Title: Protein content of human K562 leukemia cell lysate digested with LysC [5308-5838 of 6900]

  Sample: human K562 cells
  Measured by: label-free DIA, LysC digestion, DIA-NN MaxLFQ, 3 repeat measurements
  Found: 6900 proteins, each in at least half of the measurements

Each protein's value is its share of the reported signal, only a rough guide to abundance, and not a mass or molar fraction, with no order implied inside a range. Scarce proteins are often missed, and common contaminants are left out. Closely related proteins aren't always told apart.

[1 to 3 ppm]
Multidrug resistance-associated protein 1 (ABCC1); 1-acylglycerol-3-phosphate O-acyltransferase ABHD5 (ABHD5); Lysosomal acid phosphatase (ACP2); Actin-related protein 5 (ACTR5); Actin-related protein 8 (ACTR8); Adenosine deaminase (ADA); Adiponectin receptor protein 2 (ADIPOR2); ADP-ribosylhydrolase ARH1 (ADPRH); AFG1-like ATPase (AFG1L); A-kinase anchor protein 11 (AKAP11); Akirin-2 (AKIRIN2); Microtubule organization protein AKNA (AKNA); 5-aminolevulinate synthase, non-specific, mitochondrial (ALAS1); Dolichyl pyrophosphate Glc1Man9GlcNAc2 alpha-1,3-glucosyltransferase (ALG8); Ankyrin repeat domain-containing protein 11 (ANKRD11); Ankyrin repeat domain-containing protein 49 (ANKRD49).
AP-1 complex subunit gamma-like 2 (AP1G2); DNA dC->dU-editing enzyme APOBEC-3G (APOBEC3G); Apolipoprotein L2 (APOL2); Rho GTPase-activating protein 21 (ARHGAP21); Rho GTPase-activating protein 24 (ARHGAP24); Rho guanine nucleotide exchange factor 18 (ARHGEF18); ADP-ribosylation factor-like protein 5B (ARL5B); Aryl hydrocarbon receptor nuclear translocator (ARNT); Beta-arrestin-2 (ARRB2); Arf-GAP with SH3 domain, ANK repeat and PH domain-containing protein 3 (ASAP3); Isoaspartyl peptidase/L-asparaginase (ASRGL1); Cyclic AMP-dependent transcription factor ATF-4 (ATF4); Ubiquitin-like-conjugating enzyme ATG10 (ATG10); Autophagy-related protein 2 homolog B (ATG2B); Mitochondrial inner membrane protease ATP23 homolog (ATP23); Plasma membrane calcium-transporting ATPase 2 (ATP2B2).
Copper-transporting ATPase 2 (ATP7B); N-acetyllactosaminide beta-1,3-N-acetylglucosaminyltransferase 2 (B3GNT2); BPTF-associated chromatin complex component 1 (BACC1); HMG box transcription factor BBX (BBX); Breast carcinoma-amplified sequence 1 (BCAS1); Dehydrogenase/reductase SDR family member 6 (BDH2); Transcription factor TFIIIB component B'' homolog (BDP1); BEN domain-containing protein 3 (BEND3); Class E basic helix-loop-helix protein 40 (BHLHE40); Bridge-like lipid transfer protein family member 2 (BLTP2); Protein aurora borealis (BORA); Breast cancer type 1 susceptibility protein (BRCA1); Breast cancer metastasis-suppressor 1 (BRMS1); Butyrophilin subfamily 2 member A1 (BTN2A1); C2 domain-containing protein 2 (C2CD2); UPF0561 protein C2orf68 (C2orf68).
Uncharacterized protein C3orf38 (C3orf38); UPF0462 protein C4orf33 (C4orf33); Uncharacterized protein C6orf47 (C6orf47); Uncharacterized protein C9orf40 (C9orf40); Calcium/calmodulin-dependent protein kinase kinase 2 (CAMKK2); Calpain-15 (CAPN15); Caspase recruitment domain-containing protein 11 (CARD11); Caspase-2 (CASP2); CASP8-associated protein 2 (CASP8AP2); Coiled-coil domain-containing protein 14 (CCDC14); Coiled-coil domain-containing protein 186 (CCDC186); Centrosomal protein CCDC61 (CCDC61); Coiled-coil alpha-helical rod protein 1 (CCHCR1); M-phase inducer phosphatase 2 (CDC25B); Cdc42 effector protein 1 (CDC42EP1); Cdc42 effector protein 4 (CDC42EP4).
Cyclin-dependent kinase inhibitor 1C (CDKN1C); Cerebellar degeneration-related protein 2-like (CDR2L); DNA replication factor Cdt1 (CDT1); Centromere protein I (CENPI); Centrosomal protein of 41 kDa (CEP41); Centrosomal protein CEP57L1 (CEP57L1); Centrosomal protein of 76 kDa (CEP76); Centrosomal protein of 83 kDa (CEP83); Centrosomal protein of 95 kDa (CEP95); Centrosomal protein of 97 kDa (CEP97); Chromodomain-helicase-DNA-binding protein 6 (CHD6); E3 ubiquitin-protein ligase CHFR (CHFR); Carbohydrate sulfotransferase 11 (CHST11); Chromosome transmission fidelity protein 18 homolog (CHTF18); Calcium and integrin-binding protein 1 (CIB1); H(+)/Cl(-) exchange transporter 3 (CLCN3).
Metal transporter CNNM3 (CNNM3); CCR4-NOT transcription complex subunit 6 (CNOT6); Collagen alpha-1(III) chain (COL3A1); Cytochrome c oxidase assembly protein COX16 homolog, mitochondrial (COX16); Cytochrome c oxidase assembly protein COX19 (COX19); Carboxypeptidase Q (CPQ); Carbamoyl-phosphate synthase [ammonia], mitochondrial (CPS1); Cullin-7 (CUL7); Cytochrome b5 reductase 4 (CYB5R4); Plasma membrane ascorbate-dependent reductase CYBRD1 (CYBRD1); D-2-hydroxyglutarate dehydrogenase, mitochondrial (D2HGDH); Protein DBF4 homolog A (DBF4); DDB1- and CUL4-associated factor 10 (DCAF10); Dynactin subunit 6 (DCTN6); DCN1-like protein 3 (DCUN1D3); DENN domain-containing protein 1A (DENND1A).
Deubiquitinase DESI2 (DESI2); Dehydrodolichyl diphosphate synthase complex subunit DHDDS (DHDDS); Divergent protein kinase domain 2A (DIPK2A); Dematin (DMTN); DmX-like protein 2 (DMXL2); DnaJ homolog subfamily B member 14 (DNAJB14); Protein downstream neighbor of Son (DONSON); Histone-lysine N-methyltransferase, H3 lysine-79 specific (DOT1L); UDP-N-acetylglucosamine--dolichyl-phosphate N-acetylglucosaminephosphotransferase (DPAGT1); Denticleless protein homolog (DTL); Probable E3 ubiquitin-protein ligase DTX2 (DTX2); E3 ubiquitin-protein ligase DTX3L (DTX3L); RNA/RNP complex-1-interacting phosphatase (DUSP11); Dual specificity protein phosphatase 19 (DUSP19); Putative segment polarity protein dishevelled homolog DVL1P1 (DVL1P1/DVL1); Extracellular matrix protein 1 (ECM1).
Ectodysplasin-A receptor-associated adapter protein (EDARADD); EEIG family member 2 (EEIG2); Protein EFR3 homolog A (EFR3A); Eukaryotic translation initiation factor 2-alpha kinase 1 (EIF2AK1); Zinc phosphodiesterase ELAC protein 1 (ELAC1); Endosome/lysosome-associated apoptosis and autophagy regulator family member 2 (ELAPOR2); ETS domain-containing protein Elk-1 (ELK1); Enkurin domain-containing protein 1 (ENKD1); Nucleoside diphosphate phosphatase ENTPD5 (ENTPD5); Band 4.1-like protein 1 (EPB41L1); Band 4.1-like protein 5 (EPB41L5); Enhancer of polycomb homolog 1 (EPC1); Epithelial cell adhesion molecule (EPCAM); Ephrin type-B receptor 4 (EPHB4); ETS domain-containing transcription factor ERF (ERF); Erythroid membrane-associated protein (ERMAP).
N-acetyltransferase ESCO2 (ESCO2); Steroid hormone receptor ERR1 (ESRRA); Ecotropic viral integration site 5 protein homolog (EVI5); Ena/VASP-like protein (EVL); Exonuclease 3'-5' domain-containing protein 2 (EXD2); Exostosin-like 3 (EXTL3); Fanconi anemia core complex-associated protein 100 (FAAP100); FAS-associated factor 2 (FAF2); Fas apoptotic inhibitory molecule 1 (FAIM); Protein FAM177A1 (FAM177A1); Protein FAM193A (FAM193A); F-box/LRR-repeat protein 19 (FBXL19); F-box only protein 42 (FBXO42); F-box only protein 9 (FBXO9); Ferredoxin-2, mitochondrial (FDX2); FHF complex subunit HOOK interacting protein 2A (FHIP2A).
Acidic fibroblast growth factor intracellular-binding protein (FIBP); Peptidyl-prolyl cis-trans isomerase FKBP7 (FKBP7); Formin-like protein 3 (FMNL3); Fibronectin (FN1); Folliculin-interacting protein 1 (FNIP1); Fos-related antigen 1 (FOSL1); Forkhead box protein P1 (FOXP1); Protein FRA10AC1 (FRA10AC1); Protein furry homolog-like (FRYL); Gamma-aminobutyric acid receptor-associated protein (GABARAP); Galactocerebrosidase (GALC); Lysosomal acid glucosylceramidase (GBA1); Ganglioside-induced differentiation-associated protein 2 (GDAP2); Growth/differentiation factor 15 (GDF15); Gem-associated protein 8 (GEMIN8); Vitamin K-dependent gamma-carboxylase (GGCX).
Gametogenetin-binding protein 2 (GGNBP2); PDZ domain-containing protein GIPC3 (GIPC3); GEM-interacting protein (GMIP); Glycerol-3-phosphate acyltransferase 3 (GPAT3); Vasculin (GPBP1); Vasculin-like protein 1 (GPBP1L1); Protein GPR108 (GPR108); G protein-regulated inducer of neurite outgrowth 1 (GPRIN1); Growth factor receptor-bound protein 10 (GRB10); G2 and S phase-expressed protein 1 (GTSE1); Glucoside xylosyltransferase 1 (GXYLT1); Histone deacetylase 3 (HDAC3); Histone deacetylase 5 (HDAC5); HEAT repeat-containing protein 5A (HEATR5A); E3 ubiquitin-protein ligase HECTD3 (HECTD3); Lymphoid-specific helicase (HELLS).
Homeobox and leucine zipper protein Homez (HOMEZ); Protein Hook homolog 2 (HOOK2); Sarcoplasmic reticulum histidine-rich calcium-binding protein (HRC); Little elongation complex subunit 1 (ICE1); Gamma-interferon-inducible protein 16 (IFI16); Intraflagellar transport protein 56 (IFT56); Intraflagellar transport protein 81 homolog (IFT81); Intraflagellar transport protein 88 homolog (IFT88); Immunoglobulin superfamily member 3 (IGSF3); Interleukin-18 (IL18); Mitochondrial inner membrane protease subunit 2 (IMMP2L); Inverted formin-2 (INF2); Inositol polyphosphate-4-phosphatase type I A (INPP4A); Inositol polyphosphate 5-phosphatase K (INPP5K); Integrator complex subunit 15 (INTS15); Integrator complex subunit 2 (INTS2).
Integrator complex subunit 8 (INTS8); Iron-sulfur cluster assembly 1 homolog, mitochondrial (ISCA1); Insulin gene enhancer protein ISL-2 (ISL2); KICSTOR complex protein ITFG2 (ITFG2); Protein ITPRID2 (ITPRID2); Influenza virus NS1A-binding protein (IVNS1ABP); KAT8 regulatory NSL complex subunit 3 (KANSL3); Katanin p60 ATPase-containing subunit A-like 1 (KATNAL1); BTB/POZ domain-containing protein KCTD3 (KCTD3); BTB/POZ domain-containing protein KCTD5 (KCTD5); Lysine-specific demethylase 2B (KDM2B); Lysine-specific demethylase 4B (KDM4B); Kelch-like protein 11 (KLHL11); Kelch-like protein 36 (KLHL36); Krev interaction trapped protein 1 (KRIT1); Kynureninase (KYNU).
LINE-1 retrotransposable element ORF1 protein (L1RE1); Laminin subunit alpha-4 (LAMA4); Serine/threonine-protein kinase LATS1 (LATS1); Lipid droplet assembly factor 1 (LDAF1); LEM domain-containing protein 2 (LEMD2); LETM1 domain-containing protein 1 (LETMD1); DNA ligase 4 (LIG4); LIM and senescent cell antigen-like-containing domain protein 3 (LIMS3/LIMS4); Protein lin-54 homolog (LIN54); G-protein coupled receptor-associated protein LMBRD2 (LMBRD2); Serine/threonine-protein kinase LMTK2 (LMTK2); Acyl-CoA:lysophosphatidylglycerol acyltransferase 1 (LPGAT1); Leucine-rich repeat and calponin homology domain-containing protein 4 (LRCH4); Repressor of RNA polymerase III transcription MAF1 homolog (MAF1); Transcription factor MafF (MAFF); Lysosomal alpha-mannosidase (MAN2B1).
Beta-mannosidase (MANBA); Glycoprotein endo-alpha-1,2-mannosidase (MANEA); Microtubule-associated serine/threonine-protein kinase 2 (MAST2); Methyl-CpG-binding domain protein 4 (MBD4); MAP3K12-binding inhibitory protein 1 (MBIP); Methylmalonyl-CoA epimerase, mitochondrial (MCEE); Mediator of RNA polymerase II transcription subunit 23 (MED23); Mediator of RNA polymerase II transcription subunit 26 (MED26); Mediator of RNA polymerase II transcription subunit 30 (MED30); Mediator of RNA polymerase II transcription subunit 7 (MED7); Myocyte-specific enhancer factor 2C (MEF2C); Maternal embryonic leucine zipper kinase (MELK); 12S rRNA N(4)-cytidine methyltransferase METTL15 (METTL15); tRNA N(3)-cytidine methyltransferase METTL6 (METTL6); RNA-binding protein MEX3D (MEX3D); MHC class I polypeptide-related sequence A (MICA).
[F-actin]-monooxygenase MICAL1 (MICAL1); Ubiquitin carboxyl-terminal hydrolase MINDY-2 (MINDY2); E3 ubiquitin-protein ligase makorin-1 (MKRN1); Protein AF-10 (MLLT10); Target of rapamycin complex subunit LST8 (MLST8); Protein MMS22-like (MMS22L); Max-binding protein MNT (MNT); Molybdenum cofactor sulfurase (MOCOS); Myocardin-related transcription factor B (MRTFB); Transcription termination factor 2, mitochondrial (MTERF2); Metal-response element-binding transcription factor 2 (MTF2); Mitochondrial ribosome-associated GTPase 1 (MTG1); Methenyltetrahydrofolate synthase domain-containing protein (MTHFSD); Phosphatidylinositol-3,5-bisphosphate 3-phosphatase MTMR2 (MTMR2); Phosphatidylinositol-3,5-bisphosphate 3-phosphatase MTMR3 (MTMR3); Mitochondrial nucleoid-associated protein 1 (MTNAP1).
Structure-specific endonuclease subunit MUS81 (MUS81); Myb-related protein B (MYBL2); Myosin light chain kinase 3 (MYLK3); NEDD4-binding protein 2 (N4BP2); Alpha/beta-tubulin-N-acetyltransferase 9 (NAT9); Neurobeachin-like protein 2 (NBEAL2); Neutral cholesterol ester hydrolase 1 (NCEH1); Cytoplasmic protein NCK2 (NCK2); Bifunctional heparan sulfate N-deacetylase/N-sulfotransferase 2 (NDST2); Arginine-hydroxylase NDUFAF5, mitochondrial (NDUFAF5); Nebulin (NEB); Nebulette (NEBL); E3 ubiquitin-protein ligase NEDD4-like (NEDD4L); Nuclear factor of activated T-cells, cytoplasmic 1 (NFATC1); Nuclear factor 1 A-type (NFIA); Nuclear factor interleukin-3-regulated protein (NFIL3).
NF-kappa-B inhibitor alpha (NFKBIA); Nuclear factor related to kappa-B-binding protein (NFRKB); Neugrin (NGRN); Nucleolar protein 4-like (NOL4L); Neurogenic locus notch homolog protein 1 (NOTCH1); Protein NPAT (NPAT); GATOR1 complex protein NPRL3 (NPRL3); Nuclear receptor subfamily 2 group C member 2 (NR2C2); COUP transcription factor 2 (NR2F2); Nurim (NRM); Non-structural maintenance of chromosomes element 4 homolog A (NSMCE4A); Endonuclease III-like protein 1 (NTHL1); ORC ubiquitin ligase 1 (OBI1); Oxysterol-binding protein-related protein 11 (OSBPL11); Oxysterol-binding protein-related protein 2 (OSBPL2); Paralemmin-3 (PALM3).
Pannexin-1 (PANX1); Poly(A) polymerase gamma (PAPOLG); Partitioning defective 3 homolog (PARD3); Protein mono-ADP-ribosyltransferase PARP14 (PARP14); Protein mono-ADP-ribosyltransferase PARP16 (PARP16); PAS domain-containing serine/threonine-protein kinase (PASK); Paired box protein Pax-6 (PAX6); Pre-B-cell leukemia transcription factor-interacting protein 1 (PBXIP1); Pterin-4-alpha-carbinolamine dehydratase (PCBD1); Polycomb group RING finger protein 1 (PCGF1); Protein-L-isoaspartate O-methyltransferase domain-containing protein 1 (PCMTD1); Proprotein convertase subtilisin/kexin type 9 (PCSK9); Retinal rod rhodopsin-sensitive cGMP 3',5'-cyclic phosphodiesterase subunit delta (PDE6D); Peroxisomal membrane protein PEX13 (PEX13); Peroxisomal targeting signal 1 receptor (PEX5); Peroxisomal ATPase PEX6 (PEX6).
Peroxisomal targeting signal 2 receptor (PEX7); Phosphoglycerate kinase 2 (PGK2); PHD finger protein 20-like protein 1 (PHF20L1); PHD finger protein 23 (PHF23); Phytanoyl-CoA dioxygenase, peroxisomal (PHYH); 5-phosphohydroxy-L-lysine phospho-lyase (PHYKPL); E3 SUMO-protein ligase PIAS1 (PIAS1); Phosphatidylinositol N-acetylglucosaminyltransferase subunit A (PIGA); GPI-anchor transamidase component PIGT (PIGT); Phosphatidylinositol 4,5-bisphosphate 3-kinase catalytic subunit gamma isoform (PIK3CG); 1-phosphatidylinositol 3-phosphate 5-kinase (PIKFYVE); Phosphatidylinositol 4-phosphate 5-kinase type-1 alpha (PIP5K1A); Phosphatidylinositol 4-phosphate 5-kinase type-1 gamma (PIP5K1C); Phosphatidylserine decarboxylase proenzyme, mitochondrial (PISD); Phospholipase D1 (PLD1); Puratrophin-1 (PLEKHG4).
Protein PMS2CL (PMS2CL); Patatin-like phospholipase domain-containing protein 4 (PNPLA4); Centrosomal protein POC5 (POC5); Protein O-glucosyltransferase 1 (POGLUT1); Phosphopantothenoylcysteine decarboxylase (PPCDC); Inositol hexakisphosphate and diphosphoinositol-pentakisphosphate kinase 1 (PPIP5K1); 5'-AMP-activated protein kinase subunit beta-2 (PRKAB2); Protein arginine N-methyltransferase 9 (PRMT9); PH and SEC7 domain-containing protein 4 (PSD4); Phosphatidylinositol 3,4,5-trisphosphate 3-phosphatase and dual-specificity protein phosphatase PTEN (PTEN); Prostaglandin G/H synthase 1 (PTGS1); Inactive tyrosine-protein kinase 7 (PTK7); Protein tyrosine phosphatase domain-containing protein 1 (PTPDC1); Phosphatidylglycerophosphatase and protein-tyrosine phosphatase 1 (PTPMT1); Tyrosine-protein phosphatase non-receptor type 9 (PTPN9); Securin (PTTG1).
Sulfhydryl oxidase 1 (QSOX1); Coiled-coil domain-containing protein R3HCC1L (R3HCC1L); R3H domain-containing protein 4 (R3HDM4); Rab11 family-interacting protein 5 (RAB11FIP5); Ras-related protein Rab-33B (RAB33B); Rab-3A-interacting protein (RAB3IP); Rab GTPase-activating protein 1-like (RABGAP1L); Cell cycle checkpoint protein RAD17 (RAD17); DNA repair protein RAD51 homolog 3 (RAD51C); Ral GTPase-activating protein subunit beta (RALGAPB); Ran-binding protein 10 (RANBP10); Serine hydrolase RBBP9 (RBBP9); Putative ribosome-binding factor A, mitochondrial (RBFA); Putative RNA-binding protein 15B (RBM15B); Probable RNA-binding protein 19 (RBM19); Rabenosyn-5 (RBSN).
RAB11-binding protein RELCH (RELCH); Rho-related BTB domain-containing protein 3 (RHOBTB3); RIPOR family member 3 (RIPOR3); E3 ubiquitin-protein ligase RNF169 (RNF169); E3 ubiquitin-protein ligase RNF25 (RNF25); E3 ubiquitin-protein ligase RNF31 (RNF31); Active regulator of SIRT1 (RPS19BP1); Ribosomal protein S6 kinase alpha-5 (RPS6KA5); Ribosomal protein S6 kinase delta-1 (RPS6KC1); RING finger and SPRY domain-containing protein 1 (RSPRY1); Run domain Beclin-1-interacting and cysteine-rich domain-containing protein (RUBCN); S100P-binding protein (S100PBP); Sacsin (SACS); Sarcoma antigen 1 (SAGE1); Sal-like protein 2 (SALL2); Sterile alpha motif domain-containing protein 1 (SAMD1).
Sterile alpha motif domain-containing protein 9 (SAMD9); Histone deacetylase complex subunit SAP30L (SAP30L); Secretory carrier-associated membrane protein 3 (SCAMP3); Sodium channel and clathrin linker 1 (SCLT1); Protein-associating with the carboxyl-terminal domain of ezrin (SCYL3); SEC14-like protein 1 (SEC14L1); Selenocysteine insertion sequence-binding protein 2 (SECISBP2); Protein sel-1 homolog 3 (SEL1L3); Semaphorin-4B (SEMA4B); Semaphorin-4C (SEMA4C); Sentrin-specific protease 6 (SENP6); Sentrin-specific protease 7 (SENP7); O-phosphoseryl-tRNA(Sec) selenium transferase (SEPSECS); Pigment epithelium-derived factor (SERPINF1); Neuroserpin (SERPINI1); Swi5-dependent recombination DNA repair protein 1 homolog (SFR1).
Shugoshin 2 (SGO2); SH3 domain-binding protein 2 (SH3BP2); SH3 domain-binding protein 5 (SH3BP5); Serine/threonine-protein kinase SIK3 (SIK3); Nucleotide exchange factor SIL1 (SIL1); SIN3-HDAC complex-associated factor (SINHCAF); Signal-induced proliferation-associated 1-like protein 1 (SIPA1L1); Homeobox protein SIX5 (SIX5); Mitochondrial ornithine transporter 1 (SLC25A15); Peroxisomal membrane protein PMP34 (SLC25A17); Solute carrier family 25 member 33 (SLC25A33); Equilibrative nucleoside transporter 2 (SLC29A2); Zinc transporter 6 (SLC30A6); Metal cation symporter ZIP14 (SLC39A14); Metal cation symporter ZIP8 (SLC39A8); Choline transporter-like protein 2 (SLC44A2).
Anion exchange protein 2 (SLC4A2); Cystine/glutamate transporter (SLC7A11); Sorting nexin-18 (SNX18); Sorting nexin-33 (SNX33); Sorting nexin-4 (SNX4); Transcription factor SOX-6 (SOX6); Transcription factor Sp2 (SP2); Sperm-associated antigen 1 (SPAG1); Spindlin interactor and repressor of chromatin-binding protein (SPINDOC); Spectrin beta chain, non-erythrocytic 2 (SPTBN2); Serum response factor (SRF); Protein SSXT (SS18); Microtubule nucleation factor SSNA1 (SSNA1); CMP-N-acetylneuraminate-beta-galactosamide-alpha-2,3-sialyltransferase 2 (ST3GAL2); Stanniocalcin-2 (STC2); Stromal interaction molecule 2 (STIM2).
STE20-related kinase adapter protein alpha (STRADA); Transcription factor SPT20 homolog (SUPT20H); Histone-lysine N-methyltransferase SUV39H1 (SUV39H1); Histone-lysine N-methyltransferase SUV39H2 (SUV39H2); Transcriptional adapter 2-beta (TADA2B); Transcription initiation factor TFIID subunit 4B (TAF4B); TAF5-like RNA polymerase II p300/CBP-associated factor-associated factor 65 kDa subunit 5L (TAF5L); TBC1 domain family member 10A (TBC1D10A); TBC1 domain family member 22A (TBC1D22A); TBCC domain-containing protein 1 (TBCCD1); TBC domain-containing protein kinase-like protein (TBCK); T-complex protein 11-like protein 1 (TCP11L1); T-complex protein 11-like protein 2 (TCP11L2); Tudor domain-containing protein 7 (TDRD7); Tyrosine-protein kinase Tec (TEC); Testis-expressed protein 2 (TEX2).
Tissue factor pathway inhibitor (TFPI); TGF-beta receptor type-1 (TGFBR1); Tight junction-associated protein 1 (TJAP1); Transmembrane protein 141 (TMEM141); Transmembrane protein 177 (TMEM177); Transmembrane protein 230 (TMEM230); Transmembrane protein 237 (TMEM237); Transmembrane protein 87A (TMEM87A); Trimethyllysine dioxygenase, mitochondrial (TMLHE); Protein O-mannosyl-transferase TMTC3 (TMTC3); Tumor necrosis factor receptor superfamily member 8 (TNFRSF8); Poly [ADP-ribose] polymerase tankyrase-1 (TNKS); Target of Myb1 membrane trafficking protein (TOM1); Torsin-2A (TOR2A); Quinone oxidoreductase PIG3 (TP53I3); Tripeptidyl-peptidase 1 (TPP1).
Translocating chain-associated membrane protein 1 (TRAM1); Trafficking protein particle complex subunit 14 (TRAPPC14); Tribbles homolog 3 (TRIB3); Tripartite motif-containing protein 16 (TRIM16); tRNA methyltransferase 10 homolog B (TRMT10B); tRNA wybutosine-synthesizing protein 2 homolog (TRMT12); tRNA (uracil-5-)-methyltransferase homolog B (TRMT2B); tRNA 2'-phosphotransferase 1 (TRPT1); Tetratricopeptide repeat protein 12 (TTC12); Tetratricopeptide repeat protein 14 (TTC14); Tetratricopeptide repeat protein 17 (TTC17); Tetratricopeptide repeat protein 5 (TTC5); Tetratricopeptide repeat protein 7B (TTC7B); Tubulin--tyrosine ligase (TTL); Gamma-tubulin complex component 3 (TUBGCP3); Gamma-tubulin complex component 5 (TUBGCP5).
Thioredoxin domain-containing protein 2 (TXNDC2); Ubiquitin-conjugating enzyme E2 J2 (UBE2J2); Ubiquitin/ISG15-conjugating enzyme E2 L6 (UBE2L6); Uridine-cytidine kinase-like 1 (UCKL1); 2-hydroxyacylsphingosine 1-beta-galactosyltransferase (UGT8); Serine/threonine-protein kinase ULK3 (ULK3); Ubiquitin carboxyl-terminal hydrolase 32 (USP32); Proto-oncogene vav (VAV1); Vezatin (VEZT); Villin-1 (VIL1); Intermembrane lipid transfer protein VPS13B (VPS13B); Vacuolar protein sorting-associated protein 18 homolog (VPS18); WD repeat-containing protein 11 (WDR11); GATOR2 complex protein WDR24 (WDR24); WD repeat-containing protein 41 (WDR41); tRNA (34-2'-O)-methyltransferase regulator WDR6 (WDR6).
WD repeat-containing protein 76 (WDR76); WD repeat domain-containing protein 83 (WDR83); Serine/threonine-protein kinase WNK4 (WNK4); YY1-associated factor 2 (YAF2); YY1-associated protein 1 (YY1AP1); Zinc finger and BTB domain-containing protein 17 (ZBTB17); Zinc finger and BTB domain-containing protein 24 (ZBTB24); Zinc finger and BTB domain-containing protein 26 (ZBTB26); Zinc finger and BTB domain-containing protein 34 (ZBTB34); Zinc finger CCHC domain-containing protein 7 (ZCCHC7); Palmitoyltransferase ZDHHC17 (ZDHHC17); Palmitoyltransferase ZDHHC5 (ZDHHC5); Zinc finger protein 1 homolog (ZFP1); Zinc finger MYM-type protein 1 (ZMYM1); Zinc finger MYM-type protein 5 (ZMYM5); Zinc finger protein 100 (ZNF100).
Zinc finger protein 217 (ZNF217); Zinc finger protein 316 (ZNF316); Zinc finger protein 579 (ZNF579); Zinc finger protein 587 (ZNF587); Zinc finger protein 629 (ZNF629); Zinc finger protein 639 (ZNF639); Zinc finger protein 672 (ZNF672); Zinc finger protein 691 (ZNF691); Zinc finger protein 708 (ZNF708); Zinc finger protein 93 (ZNF93); Zinc finger and SCAN domain-containing protein 21 (ZSCAN21); Zinc finger SWIM domain-containing protein 8 (ZSWIM8); ZZ-type zinc finger-containing protein 3 (ZZZ3).

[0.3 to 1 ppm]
Angiomotin-like protein 1 (AMOTL1); Ankyrin repeat domain-containing protein 40 (ANKRD40); Amyloid-beta A4 precursor protein-binding family A member 2 (APBA2); BRCA1-associated RING domain protein 1 (BARD1); Bromodomain and WD repeat-containing protein 1 (BRWD1); Uncharacterized protein C9orf85 (C9orf85); Codanin-1 (CDAN1); Cerebellar degeneration-related protein 2 (CDR2); Discoidin, CUB and LCCL domain-containing protein 1 (DCBLD1); Formin-binding protein 1 (FNBP1); Host cell factor 2 (HCFC2); DNA helicase B (HELB); Zinc finger protein 40 (HIVEP1); Volume-regulated anion channel subunit LRRC8A (LRRC8A); Misshapen-like kinase 1 (MINK1); E3 SUMO-protein ligase PIAS2 (PIAS2); Ribonucleoprotein PTB-binding 2 (RAVER2); Acetyl-coenzyme A transporter 1 (SLC33A1); Threonine--tRNA ligase 2, cytoplasmic (TARS3); Uridine-cytidine kinase 1 (UCK1); UDP-glucose:glycoprotein glucosyltransferase 2 (UGGT2); Zinc finger and BTB domain-containing protein 48 (ZBTB48).